# Caenorhabditis elegans clec-87 (C-type lectin domain-containing protein 87)

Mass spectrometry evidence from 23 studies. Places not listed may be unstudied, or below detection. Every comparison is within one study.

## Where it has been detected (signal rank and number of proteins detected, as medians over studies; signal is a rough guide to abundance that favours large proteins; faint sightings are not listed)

- embryo: #100 of 1900 (1 study)
- whole body: #630 of 4700 (7 studies, 360 to 2700)
- whole organism: #1200 of 4100 (6 studies, 530 to 1900)
- whole worm: #850 of 1400 (1 study)
- gravid adult: #1300 of 3400 (1 study)
- whole animal: #2400 of 4700 (4 studies, 1200 to 3400)

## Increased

- insoluble protein aggregates from Caenorhabditis elegans; day 6 vs day 0, wild type: 5.4-fold (n=3)
- whole Caenorhabditis elegans worms; ufd-3 mutant vs wild type: 2.7-fold (n=3)
- insoluble fraction of lysate from non-synchronized hsp-17 deletion Caenorhabditis elegans heated at 37 °C; added Sip1 vs no added chaperone: 2.8-fold (n=4)
- whole adult C. elegans worms; day 5 vs day 1 of adulthood, wild type: 2.7-fold (n=4)
- whole adult C. elegans worms; day 15 vs day 1 of adulthood, wild type: 1.6-fold (n=4)
- whole adult C. elegans worms; daf-2(e1370) vs wild type, both at day 15 of adulthood: 1.6-fold (n=4)
- whole adult Caenorhabditis elegans worms fed E. coli HT115; ncl-1 RNAi vs control RNAi at adult day 2: 1.8-fold (n=5)
- whole adult Caenorhabditis elegans worms fed E. coli HT115; ncl-1 RNAi vs control RNAi at adult day 6: 1.5-fold (n=5)
- whole adult Caenorhabditis elegans worms fed E. coli HT115; adult day 12 vs adult day 2, both control RNAi: 2.3-fold (n=5)
- whole 4-day-old adult Caenorhabditis elegans EG1285 unc-47p::GFP GABAergic reporter worms; 200 µg/mL silica nanoparticles vs water mock control: 2.9-fold (n=6)
- 1-day-old adult Caenorhabditis elegans sek-1 mutant worms; cisplatin (300 ug/ml, 6 h) vs untreated, in sek-1 mutants: 2.5-fold (n=4)

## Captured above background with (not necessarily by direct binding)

- GFP-Trap pull-downs from Caenorhabditis elegans; GCN-1 pull-down vs N2 control: quantified only in GCN-1 IP (n=3)
- antiserum co-immunoprecipitations from lysate of mixed-stage Caenorhabditis elegans worms; Sip1 pull-down vs pre-immune serum control, at 37 °C: 7-fold (n=3)
- antiserum co-immunoprecipitations from lysate of mixed-stage Caenorhabditis elegans worms; Hsp16.2 pull-down vs pre-immune serum control, at 37 °C: 6.2-fold (n=3)